## Mus musculus Dolpp1 (Dolichyldiphosphatase 1)

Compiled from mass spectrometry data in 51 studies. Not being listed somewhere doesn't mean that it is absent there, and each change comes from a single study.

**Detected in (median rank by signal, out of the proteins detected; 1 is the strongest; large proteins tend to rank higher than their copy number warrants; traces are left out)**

Hepa 1-6 cells [rank 1400 of 4500 (1 study)]
quadriceps muscle [rank 1500 of 4000 (1 study)]
subcutaneous adipose tissue [rank 2700 of 8700 (1 study)]
visceral adipose tissue [rank 3000 of 8700 (1 study)]
bone marrow inflammatory monocytes [rank 2600 of 6700 (1 study)]
primary neurons [rank 3600 of 9200 (1 study)]
intestinal epithelial cells [rank 3300 of 7300 (1 study)]
gonadal white adipocytes [rank 3500 of 7600 (1 study)]
retina [rank 3100 of 5800 (1 study)]
jejunum [rank 3700 of 7600 (2 studies, 1900 to 5500)]
immortalized bone marrow-derived macrophages [rank 3000 of 5100 (1 study)]
embryonic stem cells [rank 3200 of 5700 (2 studies, 2300 to 4100)]
pancreas [rank 3800 of 7400 (2 studies, 3000 to 4700)]
blood myeloid cells [rank 3500 of 6000 (1 study)]
epididymal white adipose tissue [rank 3700 of 6700 (2 studies, 3400 to 4000)]
brown adipose tissue [rank 3800 of 7000 (2 studies, 3300 to 4300)]
liver [rank 3400 of 5500 (12 studies, middle half 2900 to 3800)]
spleen [rank 4200 of 8200 (2 studies, 4100 to 4400)]
brain [rank 3700 of 6000 (3 studies, 3600 to 4000)]
colon [rank 4500 of 8800 (1 study)]
brain endothelial cells [rank 4100 of 7200 (1 study)]
cortical neurons [rank 3900 of 6500 (2 studies, 3500 to 4300)]
cerebellum [rank 4100 of 7000 (2 studies, 3800 to 4400)]
intestine [rank 4500 of 8000 (1 study)]
testis [rank 4800 of 8400 (1 study)]
pancreatic islets [rank 4900 of 8500 (2 studies, 4500 to 5200)]
hippocampal neurons [rank 4800 of 8000 (1 study)]
CD8+ T cells [rank 4500 of 7100 (3 studies, 3600 to 4900)]
MIN6 cells [rank 5200 of 8300 (1 study)]
spinal cord macrophages [rank 5800 of 8400 (1 study)]

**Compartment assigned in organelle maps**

endoplasmic reticulum and golgi apparatus [E14TG2a cells]

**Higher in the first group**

splenic follicular B cells from mice, sorted and activated in culture with anti-IgM and IL-4 for 24 h; Myc knockout vs control: 2.1-fold (n=3)
liver of male C57BL/6 mice; NPLC0393 vs no NPLC0393, both with CCl4: 2.2-fold (n=3)

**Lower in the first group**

primary B cells from mouse lymph nodes; activated vs naive: 6.6-fold (n=3)
CD19+ B cells sorted from lymph nodes of adult C57BL/6 mice; LPS and IL-4 (24 h) vs naive: 4.2-fold (n=3)
B cells purified from lymph nodes of adult C57BL/6 mice; anti-CD40 (40 h) vs naive: 5.9-fold (n=3)
B cells purified from lymph nodes of adult C57BL/6 mice; anti-CD40 + IL-4 (40 h) vs naive: 5.3-fold (n=3)
B cells purified from lymph nodes of adult C57BL/6 mice; anti-IgM (40 h) vs naive: 22-fold (n=3)
B cells purified from lymph nodes of adult C57BL/6 mice; anti-IgM + anti-CD40 (40 h) vs naive: 13-fold (n=3); this study has 2 more such comparisons
brain of C57BL/6J mice; 4 weeks vs 1 week of age: 1.7-fold (n=9)
CD8+ T cells from wild-type mice; CD3/CD28 stimulation for 48 h vs not stimulated, Foxk1 knockout: 1.9-fold (n=4)
mouse E14Tg2a embryonic stem cells; serum/LIF steady state vs 2iL ground state: 1.8-fold (n=3)
mouse E14Tg2a embryonic stem cells; epiblast-like stem cells (72 h) vs 2iL ground state: 1.6-fold (n=3)
subcutaneous white adipose tissue of male C57BL/6J mice; cold (5 °C) vs thermoneutral (30 °C), 3 weeks: 1.7-fold (n=5)

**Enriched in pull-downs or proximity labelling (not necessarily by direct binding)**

anti-HA pull-downs from immortalized mouse embryonic fibroblasts; LysoTag lysosome IP vs mock IP, VPS35 D620N: 11-fold (n=6)
biotinylated proteins captured from hippocampal CA1 pyramidal neurons of mice; PSD95 intrabody-TurboID vs control TurboID, AppNL-G-F mice, 1 month: quantified only in APP 1m PSD95 (n=4)